# Zinc finger protein 114 (ZNF114), Homo sapiens

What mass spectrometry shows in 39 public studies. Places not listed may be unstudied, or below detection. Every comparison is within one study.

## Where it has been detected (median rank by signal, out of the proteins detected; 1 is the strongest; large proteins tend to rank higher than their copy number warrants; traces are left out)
• K029A cells  rank 840 of 6600 (1 study)
• RMG-1 cells  rank 1300 of 2500 (1 study)
• JHOC-5 cells  rank 2100 of 6900 (2 studies, 1900 to 2400)
• CaOV3 cells  rank 2400 of 5000 (1 study)
• H1975 cells  rank 2000 of 3000 (1 study)
• SK-MEL-2 cells  rank 3400 of 8000 (1 study)
• VL-17A cells  rank 3000 of 6100 (1 study)
• OVCAR-8 cells  rank 3400 of 6000 (1 study)
• EBC-1 cells  rank 3700 of 7100 (1 study)
• RCC4 cells  rank 3700 of 6300 (1 study)
• SK-MEL-28 cells  rank 4900 of 11000 (1 study)
• HCT116 cells  rank 5100 of 11000 (1 study)
• HepG2 cells  rank 4600 of 7700 (2 studies, 4300 to 4900)
• NCI-H1975 cells  rank 4700 of 7900 (1 study)
• induced pluripotent stem cells  rank 5000 of 7900 (3 studies, 4700 to 5500)
• HAP1 cells  rank 5100 of 7600 (1 study)
• embryoid bodies  rank 6400 of 9500 (1 study)
• LS180 cells  rank 7300 of 11000 (1 study)
• MDA-MB-468 cells  rank 7500 of 11000 (1 study)

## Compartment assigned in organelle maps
• nucleus  NCI-H1975 cells, NCI-H2009 cells

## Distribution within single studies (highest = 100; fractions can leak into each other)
• ovary cancer cell lines 100, upper aerodigestive tract cancer cell lines 98, prostate cancer cell lines 75, soft tissue cancer cell lines 61, down to central nervous system cancer cell lines 19
• LCC2 cells 100, HCC70 cells 81, HCC1187 cells 71, MCF7 cells 60, down to SK-BR-3 cells 16
• MCF7 cells 100, HCC1143 cells 68, CAL-51 cells 52, HCC38 cells 43, down to T47D cells 19
• COG-LL-319h cells 100, RCH-ACV cells 91, Kasumi-9 cells 88, P30-OHKUBO cells 73, down to Jurkat cells 7
• SK-MEL-2 cells 100, NCI-H1975 cells 44, NCI-H2030 cells 17, SK-MEL-147 cells 17, down to MCF7 cells 12
• NCI-H1975 cells culture medium 100

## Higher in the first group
• Torin plus ATR inhibitor vs Torin alone, in cultured human cells (FamC set): 4.2-fold (n=4)
• Torin plus ATR inhibitor vs Torin alone, in cultured human cells (FamB set): 6.3-fold (n=4)
• embryoid body differentiation vs undifferentiated stem cells, in embryoid bodies differentiated from human HS980 embryonic stem cells vs human HS980 embryonic stem cells: 1.4-fold (n=3)
• CB039 (24 h) vs DMSO, in human HCT-116 colon cancer cells: 1.6-fold (n=4)
• vemurafenib-resistant vs vemurafenib-sensitive parental cells, in human RKO colon carcinoma cells: 2.4-fold (n=7)

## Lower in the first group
• FBL knockdown vs scrambled control, 96 h, in cultured human cells: 1.9-fold (n=3)
• induced hepatocytes vs iPSCs, both control, in induced hepatocytes differentiated from human iPSCs in culture vs human induced pluripotent stem cells: quantified only in iPSC control (n=5)
• day 1 vs day 0 of neuronal differentiation, in H9 human embryonic stem cells differentiating into induced neurons by NGN2 induction: 1.6-fold (n=2)
• day 2 vs day 0 of neuronal differentiation, in H9 human embryonic stem cells differentiating into induced neurons by NGN2 induction: 2.3-fold (n=2)
• day 4 vs day 0 of neuronal differentiation, in H9 human embryonic stem cells differentiating into induced neurons by NGN2 induction: 3-fold (n=2)
• day 6 vs day 0 of neuronal differentiation, in H9 human embryonic stem cells differentiating into induced neurons by NGN2 induction: 2.5-fold (n=2); this study has 3 more such comparisons
• iPSC 201B7 vs parental dermal fibroblasts, in human induced pluripotent stem cells 201B7 vs human dermal fibroblasts HDF1388 in culture: 2-fold (n=3)
• day 17 of differentiation vs day 0, in human induced pluripotent stem cells differentiated into keratinocytes in culture: quantified only in Day 0 (n=5)
• day 3 of neuronal differentiation vs undifferentiated iPSCs, in human KOLF2.1J iPSCs differentiated into neurons in culture: 1.7-fold (n=5)
• day 14 of neuronal differentiation vs undifferentiated iPSCs, in human KOLF2.1J iPSCs differentiated into neurons in culture: 2.3-fold (n=5)
• chronic BRAF-inhibitor resistant vs parental, both DMSO-treated, in human K029A melanoma cells: 51-fold (n=3)
• long-term estrogen-deprived (LTED) cells in their own estrogen-free medium vs parental cells in normal medium, in human MCF7 breast cancer cells: quantified only in parental (n=3)
• tamoxifen-resistant (TAMR) cells with 4-hydroxytamoxifen vs parental cells in normal medium, in human MCF7 breast cancer cells: quantified only in parental (n=3)
• compound T (48 h) vs DMSO, in human NCI-H660 cells: 1.7-fold (n=3)
• 5 uM brequinar (24 h) vs DMSO, in human PaTu-8988T pancreatic cancer cells: 2.1-fold (n=3)
• 2% DMSO vs N2B27 medium without DMSO, in human naive pluripotent stem cells differentiated in 2D culture toward trophectoderm: 1.5-fold
• Nutlin-3a (24 h) vs DMSO, in parental cells, in human U2OS osteosarcoma cells: 1.5-fold (n=10)

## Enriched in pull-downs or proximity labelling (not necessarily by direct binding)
• p62 pull-down vs IgG control, untreated cells, in anti-p62 immunoprecipitates from human A549 cells vs IgG control immunoprecipitates from human A549 cells: quantified only in p62 IP untreated (n=4)
• His6-Max pull-down vs His6-GFP control pull-down, in His6-tagged bait pull-downs on m-IMAC columns from human MCF-7 cell lysate: 3.4-fold (n=3, technical repeats)
• V5-CT45 pull-down vs V5 alone, in anti-V5 pull-downs from human OVCAR5 ovarian cancer cells: 2.9-fold (n=3)

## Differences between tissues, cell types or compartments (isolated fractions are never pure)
• KURAMOCHI vs CAOV3 cells, in Homo sapiens: quantified only in CAOV3 (n=6)